delta-Tocotrienol

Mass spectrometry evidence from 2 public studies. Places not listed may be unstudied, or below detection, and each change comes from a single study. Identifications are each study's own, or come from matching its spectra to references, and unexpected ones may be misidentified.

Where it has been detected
- small intestinal content (Mus musculus) [1 study]

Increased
- infested gallery phloem vs adjacent uninfested phloem [phloem of white ash (Fraxinus americana) trees infested by emerald ash borer, sampled in a natural forest]: 5.9-fold (n=4)

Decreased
- malnourished diet vs control isocaloric diet [small intestinal fecal contents from female C57BL/6 mice]: 2.7-fold (n=4)